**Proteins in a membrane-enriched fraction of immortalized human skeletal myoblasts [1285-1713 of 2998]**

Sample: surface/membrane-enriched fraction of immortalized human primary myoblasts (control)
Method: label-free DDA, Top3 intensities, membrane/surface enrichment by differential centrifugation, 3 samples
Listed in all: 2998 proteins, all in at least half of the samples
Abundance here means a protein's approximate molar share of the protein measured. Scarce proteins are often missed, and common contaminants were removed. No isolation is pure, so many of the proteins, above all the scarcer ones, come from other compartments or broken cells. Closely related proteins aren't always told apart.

Symbol	Name	Abundance (ppm)	Found in
RBMX	RNA-binding motif protein, X chromosome	47	3/3
STAT2	Signal transducer and activator of transcription 2	47	3/3
KDSR	3-ketodihydrosphingosine reductase	47	3/3
BTN2A1	Butyrophilin subfamily 2 member A1	47	3/3
GTF2B	Transcription initiation factor IIB	47	2/3
LAMB2	Laminin subunit beta-2	47	3/3
YIPF6	Protein YIPF6	47	3/3
RAB31	Ras-related protein Rab-31	47	3/3
SPNS1	Protein spinster homolog 1	47	3/3
COX5A	Cytochrome c oxidase subunit 5A, mitochondrial	47	3/3
USP8	Ubiquitin carboxyl-terminal hydrolase 8	47	3/3
STXBP1	Syntaxin-binding protein 1	47	2/3
MYO18A	Unconventional myosin-XVIIIa	47	3/3
ZYX	Zyxin	47	3/3
SERBP1	SERPINE1 mRNA-binding protein 1	47	2/3
SNRPA	U1 small nuclear ribonucleoprotein A	47	3/3
GTPBP4	GTP-binding protein 4	46	3/3
TOR1AIP1	Torsin-1A-interacting protein 1	46	3/3
MT-ATP6	ATP synthase F(0) complex subunit a	46	3/3
CUL4A	Cullin-4A	46	3/3
RB1CC1	RB1-inducible coiled-coil protein 1	46	3/3
CALHM5	Calcium homeostasis modulator protein 5	46	3/3
LPCAT4	Lysophospholipid acyltransferase LPCAT4	46	3/3
STBD1	Starch-binding domain-containing protein 1	46	3/3
DDB1	DNA damage-binding protein 1	46	3/3
TMEM245	Transmembrane protein 245	46	2/3
COX6C	Cytochrome c oxidase subunit 6C	46	3/3
CERK	Ceramide kinase	45	3/3
DAAM1	Disheveled-associated activator of morphogenesis 1	45	3/3
ACACA	Acetyl-CoA carboxylase 1	45	3/3
NME2	Nucleoside diphosphate kinase B	45	3/3
LMNB2	Lamin-B2	45	3/3
LRPAP1	Alpha-2-macroglobulin receptor-associated protein	45	3/3
EPHA4	Ephrin type-A receptor 4	45	3/3
PIP4P1	Type 1 phosphatidylinositol 4,5-bisphosphate 4-phosphatase	45	3/3
LPGAT1	Acyl-CoA:lysophosphatidylglycerol acyltransferase 1	45	3/3
NOP58	Nucleolar protein 58	45	3/3
FSCN1	Fascin	45	3/3
KRAS	GTPase KRas	45	3/3
SCP2	Sterol carrier protein 2	45	3/3
CHST14	Carbohydrate sulfotransferase 14	45	3/3
ARLN	Sarcoplasmic/endoplasmic reticulum calcium ATPase regulator ARLN	45	3/3
HMGA1	High mobility group protein HMG-I/HMG-Y	44	3/3
HNRNPA3	Heterogeneous nuclear ribonucleoprotein A3	44	2/3
ADPGK	ADP-dependent glucokinase	44	3/3
ATRN	Attractin	44	3/3
KRTCAP2	Dolichyl-diphosphooligosaccharide--protein glycosyltransferase subunit KCP2	44	3/3
SEC23IP	SEC23-interacting protein	44	2/3
SPPL2B	Signal peptide peptidase-like 2B	44	3/3
SF3A3	Splicing factor 3A subunit 3	44	3/3
ITCH	E3 ubiquitin-protein ligase Itchy homolog	44	3/3
TPM2	Tropomyosin beta chain	44	2/3
SLC15A4	Solute carrier family 15 member 4	44	3/3
ATG9A	Autophagy-related protein 9A	44	3/3
LASP1	LIM and SH3 domain protein 1	44	3/3
ABCD4	Lysosomal cobalamin transporter ABCD4	44	3/3
COPB2	Coatomer subunit beta'	43	3/3
JAM2	Junctional adhesion molecule B	43	3/3
RIF1	Telomere-associated protein RIF1	43	2/3
C4A/C4B	Complement C4-A	43	3/3
LGALS3BP	Galectin-3-binding protein	43	3/3
MRPS16	Small ribosomal subunit protein bS16m	43	3/3
COL13A1	Collagen alpha-1(XIII) chain	43	3/3
TMED5	Transmembrane emp24 domain-containing protein 5	43	3/3
LRPPRC	Leucine-rich PPR motif-containing protein, mitochondrial	43	3/3
TRHDE	Thyrotropin-releasing hormone-degrading ectoenzyme	43	2/3
TMEM74B	Transmembrane protein 74B	42	2/3
AHCYL1	S-adenosylhomocysteine hydrolase-like protein 1	42	3/3
CLCN6	H(+)/Cl(-) exchange transporter 6	42	3/3
RAPH1	Ras-associated and pleckstrin homology domains-containing protein 1	42	3/3
ABCE1	ATP-binding cassette sub-family E member 1	42	3/3
TPR	Nucleoprotein TPR	42	3/3
CAPN5	Calpain-5	42	3/3
NOL9	Polynucleotide 5'-hydroxyl-kinase NOL9	42	2/3
DNAJC3	DnaJ homolog subfamily C member 3	42	3/3
PLOD1	Procollagen-lysine,2-oxoglutarate 5-dioxygenase 1	41	3/3
UBR4	E3 ubiquitin-protein ligase UBR4	41	3/3
ARHGAP1	Rho GTPase-activating protein 1	41	3/3
RAB3GAP2	Rab3 GTPase-activating protein non-catalytic subunit	41	3/3
INF2	Inverted formin-2	41	3/3
MGST3	Glutathione S-transferase 3, mitochondrial	41	3/3
PTPRA	Receptor-type tyrosine-protein phosphatase alpha	41	3/3
FDFT1	Squalene synthase	41	3/3
CDK17	Cyclin-dependent kinase 17	41	3/3
TIMM23	Mitochondrial import inner membrane translocase subunit Tim23	41	3/3
NTPCR	Cancer-related nucleoside-triphosphatase	40	3/3
SMC1A	Structural maintenance of chromosomes protein 1A	40	3/3
CORO1B	Coronin-1B	40	3/3
H3C1/H3-4/H3-5	Histone H3.1	40	3/3
APPL2	DCC-interacting protein 13-beta	40	3/3
MGRN1	E3 ubiquitin-protein ligase MGRN1	40	3/3
G3BP1	Ras GTPase-activating protein-binding protein 1	40	3/3
PABPC4	Polyadenylate-binding protein 4	40	3/3
SLC19A1	Reduced folate transporter	40	3/3
CHMP4B	Charged multivesicular body protein 4b	40	3/3
ARHGEF7	Rho guanine nucleotide exchange factor 7	40	3/3
CDIPT	CDP-diacylglycerol--inositol 3-phosphatidyltransferase	40	3/3
LPCAT1	Lysophosphatidylcholine acyltransferase 1	40	3/3
RRP1B	Ribosomal RNA processing protein 1 homolog B	39	3/3
DDX19A	ATP-dependent RNA helicase DDX19A	39	3/3
WASHC4	WASH complex subunit 4	39	3/3
CD99L2	CD99 antigen-like protein 2	39	3/3
VKORC1L1	Vitamin K epoxide reductase complex subunit 1-like protein 1	39	3/3
PFKP	ATP-dependent 6-phosphofructokinase, platelet type	39	3/3
TOMM5	Mitochondrial import receptor subunit TOM5 homolog	39	3/3
GIGYF2	GRB10-interacting GYF protein 2	39	2/3
ANKFY1	Rabankyrin-5	39	3/3
TPRG1L	Tumor protein p63-regulated gene 1-like protein	39	3/3
DAB2	Disabled homolog 2	39	3/3
FMNL3	Formin-like protein 3	39	3/3
FBL	rRNA 2'-O-methyltransferase fibrillarin	39	3/3
OSTM1	Osteopetrosis-associated transmembrane protein 1	39	2/3
HYOU1	Hypoxia up-regulated protein 1	38	3/3
RHBDF1	Inactive rhomboid protein 1	38	3/3
NCAPD2	Condensin complex subunit 1	38	3/3
GABARAPL2	Gamma-aminobutyric acid receptor-associated protein-like 2	38	3/3
TMEM126A	Transmembrane protein 126A	38	3/3
SYT1	Synaptotagmin-1	38	3/3
UQCRC2	Cytochrome b-c1 complex subunit 2, mitochondrial	38	3/3
SEC24B	Protein transport protein Sec24B	38	3/3
STIM1	Stromal interaction molecule 1	38	3/3
CLCN3	H(+)/Cl(-) exchange transporter 3	38	3/3
FAM171A2	Protein FAM171A2	38	3/3
CELF2	CUGBP Elav-like family member 2	38	3/3
EPRS1	Bifunctional glutamate/proline--tRNA ligase	38	3/3
NACA	Nascent polypeptide-associated complex subunit alpha, muscle-specific form	38	3/3
YKT6	Synaptobrevin homolog YKT6	38	3/3
TOMM20	Mitochondrial import receptor subunit TOM20 homolog	38	3/3
XPO1	Exportin-1	38	3/3
DSEL	Dermatan-sulfate epimerase-like protein	38	3/3
DNAJB11	DnaJ homolog subfamily B member 11	38	3/3
ASCC1	Activating signal cointegrator 1 complex subunit 1	37	2/3
CRIP2	Cysteine-rich protein 2	37	3/3
TSPAN5	Tetraspanin-5	37	3/3
NDUFB4	NADH dehydrogenase [ubiquinone] 1 beta subcomplex subunit 4	37	3/3
MYO18B	Unconventional myosin-XVIIIb	37	2/3
WBP1L	WW domain binding protein 1-like	37	3/3
PSAP	Prosaposin	37	3/3
RAD50	DNA repair protein RAD50	37	3/3
NUP205	Nuclear pore complex protein Nup205	37	2/3
PSMC2	26S proteasome regulatory subunit 7	37	2/3
STOML1	Stomatin-like protein 1	37	2/3
SEC23B	Protein transport protein Sec23B	37	2/3
PSMD12	26S proteasome non-ATPase regulatory subunit 12	37	3/3
TGOLN2	Trans-Golgi network integral membrane protein 2	37	3/3
SFT2D3	Vesicle transport protein SFT2C	37	3/3
HK2	Hexokinase-2	37	3/3
SEC24D	Protein transport protein Sec24D	37	2/3
P3H1	Prolyl 3-hydroxylase 1	36	3/3
CAV3	Caveolin-3	36	3/3
SNRPA1	U2 small nuclear ribonucleoprotein A'	36	3/3
COPS4	COP9 signalosome complex subunit 4	36	3/3
RELL1	RELT-like protein 1	36	3/3
LHFPL2	LHFPL tetraspan subfamily member 2 protein	36	3/3
STAM	Signal transducing adapter molecule 1	36	3/3
TMEM179B	Transmembrane protein 179B	36	3/3
PLXNA3	Plexin-A3	36	3/3
UQCRC1	Cytochrome b-c1 complex subunit 1, mitochondrial	36	3/3
ERBIN	Erbin	36	3/3
EPHB4	Ephrin type-B receptor 4	36	3/3
GAK	Cyclin-G-associated kinase	36	3/3
ARPC3	Actin-related protein 2/3 complex subunit 3	36	3/3
RDH5	Retinol dehydrogenase 5	36	3/3
EPM2A	Laforin	36	2/3
ZW10	Centromere/kinetochore protein zw10 homolog	36	3/3
SART3	Spliceosome associated factor 3, U4/U6 recycling protein	35	3/3
CD109	CD109 antigen	35	3/3
IGF1R	Insulin-like growth factor 1 receptor	35	3/3
DST	Dystonin	35	3/3
RNH1	Ribonuclease inhibitor	35	3/3
GGT5	Glutathione hydrolase 5 proenzyme	35	3/3
NPM3	Nucleoplasmin-3	35	3/3
VAMP4	Vesicle-associated membrane protein 4	35	3/3
NDUFB1	NADH dehydrogenase [ubiquinone] 1 beta subcomplex subunit 1	35	3/3
RPL29	Large ribosomal subunit protein eL29	35	3/3
RPL36AL/RPL36A	Ribosomal protein eL42-like	35	3/3
GPS1	COP9 signalosome complex subunit 1	35	3/3
FAM20B	Glycosaminoglycan xylosylkinase	35	3/3
CCNY	Cyclin-Y	34	3/3
COA3	Cytochrome c oxidase assembly factor 3 homolog, mitochondrial	34	3/3
RAB3GAP1	Rab3 GTPase-activating protein catalytic subunit	34	3/3
HEG1	Protein HEG homolog 1	34	3/3
CSNK2B	Casein kinase II subunit beta	34	3/3
CANT1	Soluble calcium-activated nucleotidase 1	34	3/3
MGLL	Monoglyceride lipase	34	3/3
KLC1	Kinesin light chain 1	34	3/3
CDIP1	Cell death-inducing p53-target protein 1	34	3/3
USP10	Ubiquitin carboxyl-terminal hydrolase 10	34	3/3
VPS29	Vacuolar protein sorting-associated protein 29	33	3/3
DNM1L	Dynamin-1-like protein	33	3/3
SDF2L1	Stromal cell-derived factor 2-like protein 1	33	3/3
PIGG	GPI ethanolamine phosphate transferase 2, catalytic subunit	33	3/3
PAICS	Bifunctional phosphoribosylaminoimidazole carboxylase/phosphoribosylaminoimidazole succinocarboxamide synthetase	33	3/3
RRAGB	Ras-related GTP-binding protein B	33	3/3
GNG2	Guanine nucleotide-binding protein G(I)/G(S)/G(O) subunit gamma-2	33	3/3
AGPAT5	1-acyl-sn-glycerol-3-phosphate acyltransferase epsilon	33	3/3
U2AF2	Splicing factor U2AF 65 kDa subunit	33	2/3
COX7A2	Cytochrome c oxidase subunit 7A2, mitochondrial	33	3/3
TMEM167A	Protein kish-A	33	3/3
TAGLN2	Transgelin-2	33	3/3
LAMTOR2	Ragulator complex protein LAMTOR2	33	3/3
COPS6	COP9 signalosome complex subunit 6	33	3/3
SF3B3	Splicing factor 3B subunit 3	33	2/3
ACBD3	Golgi resident protein GCP60	33	3/3
LRRC57	Leucine-rich repeat-containing protein 57	33	3/3
LMF2	Lipase maturation factor 2	33	3/3
GAPVD1	GTPase-activating protein and VPS9 domain-containing protein 1	33	3/3
GPNMB	Transmembrane glycoprotein NMB	32	3/3
CMIP	C-Maf-inducing protein	32	2/3
GDAP2	Ganglioside-induced differentiation-associated protein 2	32	3/3
TBC1D9B	TBC1 domain family member 9B	32	2/3
ATP7A	Copper-transporting ATPase 1	32	3/3
NDUFB8	NADH dehydrogenase [ubiquinone] 1 beta subcomplex subunit 8, mitochondrial	32	3/3
IGFBP7	Insulin-like growth factor-binding protein 7	32	3/3
CTSC	Dipeptidyl peptidase 1	32	3/3
NDUFA12	NADH dehydrogenase [ubiquinone] 1 alpha subcomplex subunit 12	32	3/3
DSP	Desmoplakin	32	3/3
RB1	Retinoblastoma-associated protein	32	2/3
LAS1L	Ribosomal biogenesis protein LAS1L	32	2/3
SLC4A4	Electrogenic sodium bicarbonate cotransporter 1	32	2/3
ELMOD1	ELMO domain-containing protein 1	32	2/3
SLC2A10	Solute carrier family 2, facilitated glucose transporter member 10	32	3/3
TMEM237	Transmembrane protein 237	32	3/3
SV2A	Synaptic vesicle glycoprotein 2A	32	3/3
UBQLN1	Ubiquilin-1	32	3/3
B4GALT5	Beta-1,4-galactosyltransferase 5	32	3/3
MFAP3	Microfibril-associated glycoprotein 3	32	3/3
GLCE	D-glucuronyl C5-epimerase	31	3/3
HNRNPA0	Heterogeneous nuclear ribonucleoprotein A0	31	3/3
SYNJ2BP	Synaptojanin-2-binding protein	31	3/3
EFR3A	Protein EFR3 homolog A	31	3/3
IPO4	Importin-4	31	3/3
TMEM128	Transmembrane protein 128	31	3/3
PEX11B	Peroxisomal membrane protein 11B	31	3/3
YIF1A	Protein YIF1A	31	3/3
MDFIC	MyoD family inhibitor domain-containing protein	31	3/3
SNAP29	Synaptosomal-associated protein 29	31	3/3
RGS19	Regulator of G-protein signaling 19	31	3/3
RSF1	Remodeling and spacing factor 1	31	2/3
TMBIM6	Bax inhibitor 1	31	3/3
CSNK2A2	Casein kinase II subunit alpha'	31	3/3
DPM1	Dolichol-phosphate mannosyltransferase subunit 1	31	3/3
GET3	ATPase GET3	30	3/3
RCN1	Reticulocalbin-1	30	2/3
RNF170	E3 ubiquitin-protein ligase RNF170	30	3/3
PIGT	GPI-anchor transamidase component PIGT	30	3/3
OSBPL3	Oxysterol-binding protein-related protein 3	30	3/3
NDUFB5	NADH dehydrogenase [ubiquinone] 1 beta subcomplex subunit 5, mitochondrial	30	2/3
MAGED1	Melanoma-associated antigen D1	30	3/3
GTF3C5	General transcription factor 3C polypeptide 5	30	2/3
TMEM9	Proton-transporting V-type ATPase complex assembly regulator TMEM9	30	3/3
CDC42EP1	Cdc42 effector protein 1	30	3/3
B4GAT1	Beta-1,4-glucuronyltransferase 1	30	3/3
SLC25A13	Electrogenic aspartate/glutamate antiporter SLC25A13, mitochondrial	30	2/3
TMEM263	Transmembrane protein 263	30	3/3
PPP1R12A	Protein phosphatase 1 regulatory subunit 12A	30	3/3
CLCC1	Chloride channel CLIC-like protein 1	30	3/3
CSTF3	Cleavage stimulation factor subunit 3	30	2/3
HNRNPR	Heterogeneous nuclear ribonucleoprotein R	30	3/3
ARF4	ADP-ribosylation factor 4	30	2/3
LAMTOR3	Ragulator complex protein LAMTOR3	30	3/3
LRRC8C	Volume-regulated anion channel subunit LRRC8C	30	3/3
NEDD8	Ubiquitin-like protein NEDD8	29	3/3
CD36	Platelet glycoprotein 4	29	3/3
MAVS	Mitochondrial antiviral-signaling protein	29	2/3
MFSD10	Major facilitator superfamily domain-containing protein 10	29	3/3
CFL2	Cofilin-2	29	3/3
ARMCX1	Armadillo repeat-containing X-linked protein 1	29	3/3
HDGF	Hepatoma-derived growth factor	29	2/3
ARMCX3	Armadillo repeat-containing X-linked protein 3	29	3/3
MOB1A	MOB kinase activator 1A	29	3/3
JAGN1	Protein jagunal homolog 1	29	3/3
AP1M1	AP-1 complex subunit mu-1	29	3/3
HOOK3	Protein Hook homolog 3	29	3/3
TOR1A	Torsin-1A	29	3/3
TMED3	Transmembrane emp24 domain-containing protein 3	29	3/3
PSMC6	26S proteasome regulatory subunit 10B	29	3/3
SRSF3	Serine/arginine-rich splicing factor 3	29	3/3
ACSS3	Acyl-CoA synthetase short-chain family member 3, mitochondrial	28	3/3
PYGM	Glycogen phosphorylase, muscle form	28	3/3
NUP93	Nuclear pore complex protein Nup93	28	3/3
ACLY	ATP-citrate synthase	28	3/3
QSOX2	Sulfhydryl oxidase 2	28	3/3
CDKN2A	Cyclin-dependent kinase inhibitor 2A	28	3/3
SF3B2	Splicing factor 3B subunit 2	28	3/3
UBTD1	Ubiquitin domain-containing protein 1	28	3/3
DOCK6	Dedicator of cytokinesis protein 6	28	2/3
PTPRM	Receptor-type tyrosine-protein phosphatase mu	28	3/3
POMGNT1	Protein O-linked-mannose beta-1,2-N-acetylglucosaminyltransferase 1	28	3/3
SEMA4C	Semaphorin-4C	28	3/3
AMFR	E3 ubiquitin-protein ligase AMFR	28	3/3
CBX3	Chromobox protein homolog 3	28	3/3
RECK	Reversion-inducing cysteine-rich protein with Kazal motifs	28	3/3
LRCH4	Leucine-rich repeat and calponin homology domain-containing protein 4	28	3/3
EMC4	ER membrane protein complex subunit 4	28	3/3
GEMIN5	Gem-associated protein 5	28	3/3
TMT1A	Thiol S-methyltransferase TMT1A	28	3/3
RND3	Rho-related GTP-binding protein RhoE	28	3/3
MTCL2	Microtubule cross-linking factor 2	28	2/3
EPS8	Epidermal growth factor receptor kinase substrate 8	28	2/3
CHTOP	Chromatin target of PRMT1 protein	28	2/3
ORMDL3	ORM1-like protein 3	27	3/3
TRIP12	E3 ubiquitin-protein ligase TRIP12	27	3/3
SEC22A	Vesicle-trafficking protein SEC22a	27	3/3
FUS	RNA-binding protein FUS	27	3/3
EXOSC10	Exosome complex component 10	27	2/3
STK26	Serine/threonine-protein kinase 26	27	3/3
TMEM38B	Trimeric intracellular cation channel type B	27	3/3
EXOC4	Exocyst complex component 4	27	3/3
HBS1L	HBS1-like protein	27	3/3
CDC42BPA	Serine/threonine-protein kinase MRCK alpha	27	3/3
USO1	General vesicular transport factor p115	27	3/3
RAB4B	Ras-related protein Rab-4B	27	3/3
PTGES3	Prostaglandin E synthase 3	27	3/3
HTRA1	Serine protease HTRA1	27	2/3
GYPC	Glycophorin-C	27	3/3
RPL7L1	Ribosomal protein uL30-like	26	3/3
TMEM35A	Novel acetylcholine receptor chaperone	26	2/3
VPS45	Vacuolar protein sorting-associated protein 45	26	3/3
UPF1	Regulator of nonsense transcripts 1	26	3/3
PDCD11	Protein RRP5 homolog	26	2/3
ATP6V0A2	V-type proton ATPase 116 kDa subunit a 2	26	3/3
MICALL1	MICAL-like protein 1	26	2/3
DNAJC1	DnaJ homolog subfamily C member 1	26	3/3
TXNDC15	Thioredoxin domain-containing protein 15	26	3/3
HERPUD1	Homocysteine-responsive endoplasmic reticulum-resident ubiquitin-like domain member 1 protein	26	3/3
GTPBP1	GTP-binding protein 1	26	2/3
WWP2	NEDD4-like E3 ubiquitin-protein ligase WWP2	26	3/3
AP1S1	AP-1 complex subunit sigma-1A	26	3/3
EIF4H	Eukaryotic translation initiation factor 4H	26	3/3
TMEM184C	Transmembrane protein 184C	26	2/3
FKRP	Ribitol 5-phosphate transferase FKRP	26	2/3
PSMD2	26S proteasome non-ATPase regulatory subunit 2	26	3/3
DDX18	ATP-dependent RNA helicase DDX18	26	2/3
PRRC1	Protein PRRC1	26	3/3
NAA15	N-alpha-acetyltransferase 15, NatA auxiliary subunit	26	3/3
EMC10	ER membrane protein complex subunit 10	25	2/3
SLC1A4	Neutral amino acid transporter A	25	3/3
SH3GLB1	Endophilin-B1	25	3/3
SLITRK4	SLIT and NTRK-like protein 4	25	2/3
NDUFB9	NADH dehydrogenase [ubiquinone] 1 beta subcomplex subunit 9	25	2/3
GRAMD2B	GRAM domain-containing protein 2B	25	3/3
CDC42BPB	Serine/threonine-protein kinase MRCK beta	25	3/3
TRIO	Triple functional domain protein	25	3/3
UBE2J1	Ubiquitin-conjugating enzyme E2 J1	25	3/3
EIF3I	Eukaryotic translation initiation factor 3 subunit I	25	3/3
LMO7	LIM domain only protein 7	25	3/3
ACVR2A	Activin receptor type-2A	25	3/3
OLFML3	Olfactomedin-like protein 3	25	3/3
PSMC1	26S proteasome regulatory subunit 4	25	2/3
RPS21	Small ribosomal subunit protein eS21	25	3/3
DAGLB	Diacylglycerol lipase-beta	25	3/3
EXOC1	Exocyst complex component 1	25	3/3
MCM2	DNA replication licensing factor MCM2	25	3/3
NOC3L	Nucleolar complex protein 3 homolog	25	2/3
COPE	Coatomer subunit epsilon	24	2/3
TSPAN14	Tetraspanin-14	24	3/3
FHIP2A	FHF complex subunit HOOK interacting protein 2A	24	2/3
PLSCR1	Phospholipid scramblase 1	24	2/3
PA2G4	Proliferation-associated protein 2G4	24	2/3
STARD3	StAR-related lipid transfer protein 3	24	3/3
RNF144B	E3 ubiquitin-protein ligase RNF144B	24	2/3
SUPT16H	FACT complex subunit SPT16	24	3/3
ARHGEF6	Rho guanine nucleotide exchange factor 6	24	2/3
IQGAP2	Ras GTPase-activating-like protein IQGAP2	24	3/3
TMX4	Thioredoxin-related transmembrane protein 4	24	2/3
GORASP2	Golgi reassembly-stacking protein 2	24	3/3
DHRSX	Polyprenol dehydrogenase	24	3/3
GOLGA3	Golgin subfamily A member 3	24	3/3
C6orf120	UPF0669 protein C6orf120	24	3/3
FARSB	Phenylalanine--tRNA ligase beta subunit	24	3/3
VPS53	Vacuolar protein sorting-associated protein 53 homolog	24	2/3
AP2S1	AP-2 complex subunit sigma	24	3/3
ANP32A	Acidic leucine-rich nuclear phosphoprotein 32 family member A	23	2/3
KATNAL2	Katanin p60 ATPase-containing subunit A-like 2	23	3/3
ARPC5	Actin-related protein 2/3 complex subunit 5	23	3/3
TUBAL3	Tubulin alpha chain-like 3	23	3/3
PSMD3	26S proteasome non-ATPase regulatory subunit 3	23	3/3
TFPI	Tissue factor pathway inhibitor	23	2/3
MYBBP1A	Myb-binding protein 1A	23	3/3
RCC2	Protein RCC2	23	3/3
MITD1	MIT domain-containing protein 1	23	2/3
CDK5RAP3	CDK5 regulatory subunit-associated protein 3	23	2/3
USE1	Vesicle transport protein USE1	23	3/3
NDST1	Bifunctional heparan sulfate N-deacetylase/N-sulfotransferase 1	23	3/3
OCIAD1	OCIA domain-containing protein 1	23	3/3
NEO1	Neogenin	23	2/3
EPB41L5	Band 4.1-like protein 5	23	2/3
RHBDD2	Rhomboid domain-containing protein 2	23	3/3
MYO6	Unconventional myosin-VI	23	3/3
SPG21	Maspardin	23	3/3
ZFR	Zinc finger RNA-binding protein	23	3/3
MTSS2	Protein MTSS 2	23	3/3
FMNL1	Formin-like protein 1	23	3/3
GOLGA2	Golgin subfamily A member 2	23	2/3
TP53BP1	TP53-binding protein 1	23	2/3
PTPN14	Tyrosine-protein phosphatase non-receptor type 14	23	2/3
ITFG1	T-cell immunomodulatory protein	23	3/3
ATP6AP1	V-type proton ATPase subunit S1	23	2/3
LGALS8	Galectin-8	23	3/3
NDRG1	Protein NDRG1	23	3/3
NHERF1	Na(+)/H(+) exchange regulatory cofactor NHE-RF1	23	2/3
STX2	Syntaxin-2	22	3/3
VPS16	Vacuolar protein sorting-associated protein 16 homolog	22	3/3
LDHB	L-lactate dehydrogenase B chain	22	3/3
CHMP2A	Charged multivesicular body protein 2a	22	3/3
PSMD5	26S proteasome non-ATPase regulatory subunit 5	22	2/3
AP1G1	AP-1 complex subunit gamma-1	22	2/3
RBMS2	RNA-binding motif, single-stranded-interacting protein 2	22	2/3
GALNT4	Polypeptide N-acetylgalactosaminyltransferase 4	22	3/3
POLR2A	DNA-directed RNA polymerase II subunit RPB1	22	2/3
POLR2B	DNA-directed RNA polymerase II subunit RPB2	22	3/3
NOL8	Nucleolar protein 8	22	2/3
HERC4	Probable E3 ubiquitin-protein ligase HERC4	22	2/3
DOCK7	Dedicator of cytokinesis protein 7	22	2/3
OPA1	Dynamin-like GTPase OPA1, mitochondrial	22	3/3
ABCD1	ATP-binding cassette sub-family D member 1	22	3/3
FTSJ3	pre-rRNA 2'-O-ribose RNA methyltransferase FTSJ3	22	3/3
TEX264	Testis-expressed protein 264	22	3/3
INPPL1	Phosphatidylinositol 3,4,5-trisphosphate 5-phosphatase 2	22	3/3
PSMB2	Proteasome subunit beta type-2	22	3/3
SUSD6	Sushi domain-containing protein 6	22	3/3
VPS26A	Vacuolar protein sorting-associated protein 26A	22	3/3
TPI1	Triosephosphate isomerase	22	3/3
GTF2F2	General transcription factor IIF subunit 2	22	2/3
KDELR1	ER lumen protein-retaining receptor 1	22	2/3
RPS29	Small ribosomal subunit protein uS14	22	2/3
ANKLE2	Ankyrin repeat and LEM domain-containing protein 2	22	3/3
MTHFD1	C-1-tetrahydrofolate synthase, cytoplasmic	22	2/3